PE O-16:1_20:4

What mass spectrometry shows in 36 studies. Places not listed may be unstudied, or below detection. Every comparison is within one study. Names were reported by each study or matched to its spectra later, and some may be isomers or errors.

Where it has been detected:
* MIA PaCa-2 cells (Homo sapiens)  3 studies
* liver (Mus musculus)  3 studies
* left ventricle (Homo sapiens)  2 studies
* PANC-1 cells (Homo sapiens)  2 studies
* white adipose tissue (Mus musculus)  2 studies
* blood plasma (Rattus norvegicus)  2 studies
* skeletal muscle (Danio rerio)  1 study
* whole body (Haemonchus contortus)  1 study
* tongue (Homo sapiens)  1 study
* blood plasma (Homo sapiens)  1 study
* bone (Homo sapiens)  1 study
* A375 cells (Homo sapiens)  1 study
* A549 cells (Homo sapiens)  1 study
* A549 cells (Homo sapiens with Rickettsia parkeri)  1 study
* feces (Homo sapiens)  1 study
* subcutaneous adipocytes (Homo sapiens)  1 study
* blood (Homo sapiens)  1 study
* RCC4 cells (Homo sapiens)  1 study
* dorsolateral prefrontal cortex (Homo sapiens)  1 study
* MCF10A cells (Homo sapiens)  1 study
* brain (Mesocricetus auratus)  1 study
* C2C12 cells (Mus musculus)  1 study
* adrenal gland (Mus musculus)  1 study
* brain (Mus musculus)  1 study
* brown adipose tissue (Mus musculus)  1 study
* ear skin (Mus musculus)  1 study
* eye (Mus musculus)  1 study
* feces (Mus musculus)  1 study
* kidney (Mus musculus)  1 study
* skeletal muscle (Mus musculus)  1 study
* small intestine (Mus musculus)  1 study
* testis (Mus musculus)  1 study
* retina (Mus musculus)  1 study
* lung (Mus musculus)  1 study
* lung (Mus musculus with Mycobacterium tuberculosis)  1 study
* adipose tissue (Mus musculus)  1 study
* blood plasma (Mus musculus)  1 study
* heart (Mus musculus)  1 study
* bone marrow myeloid cells (Mus musculus)  1 study
* blood serum (Mus musculus)  1 study
* CD8+ T cells (Mus musculus)  1 study
* bone marrow-derived macrophages (Mus musculus)  1 study
* blood serum (Rattus norvegicus)  1 study
* hippocampus (Rattus norvegicus)  1 study
* gastrocnemius muscle (Rattus norvegicus)  1 study
* heart (Rattus norvegicus)  1 study
* kidney (Rattus norvegicus)  1 study
* lung (Rattus norvegicus)  1 study
* liver (Rattus norvegicus)  1 study
* brown adipose tissue (Rattus norvegicus)  1 study
* white adipose tissue (Rattus norvegicus)  1 study
* optic chiasm (Xenopus laevis)  1 study
* optic tectum (Xenopus laevis)  1 study

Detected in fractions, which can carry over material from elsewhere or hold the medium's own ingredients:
* skeletal muscle, mitochondria (Mus musculus)  1 study

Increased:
* lung of adult female BALB/c mice | 12 weeks after Mycobacterium tuberculosis infection vs uninfected | 1.5x (n=5)
* human MCF-10A mammary epithelial cells | omega-6/omega-3 ratio 10:1 vs 1:1 supplementation, in wild-type cells | 2.1x (n=5)

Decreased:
* adrenal gland of 8-10 week old male C57BL/6J mice | Fads2 knockout vs wild type | 5.1x (n=3)
* bone marrow-derived macrophages from mice | LPS plus IFNγ vs untreated | 1.6x (n=4)
* brain of 8-10 week old male C57BL/6J mice | Fads2 knockout vs wild type | 2x (n=3)
* brown adipose tissue of 8-10 week old male C57BL/6J mice | Fads2 knockout vs wild type | 4.4x (n=3)
* ear skin of 8-10 week old male C57BL/6J mice | Fads2 knockout vs wild type | 3.3x (n=3)
* eye of 8-10 week old male C57BL/6J mice | Fads2 knockout vs wild type | 3.3x (n=3)
* kidney of 8-10 week old male C57BL/6J mice | Fads2 knockout vs wild type | 2.2x (n=3)
* liver of 8-10 week old male C57BL/6J mice | Fads2 knockout vs wild type | 5.6x (n=3)
* skeletal muscle of 8-10 week old male C57BL/6J mice | Fads2 knockout vs wild type | 2.8x (n=3)
* small intestine of 8-10 week old male C57BL/6J mice | Fads2 knockout vs wild type | 4.1x (n=3)
* testis of 8-10 week old male C57BL/6J mice | Fads2 knockout vs wild type | 5.3x (n=3)
* urine of adult human donors | Alport syndrome vs healthy control | 2x (n=20)
* white adipose tissue of 8-10 week old male C57BL/6J mice | Fads2 knockout vs wild type | 3.7x (n=3)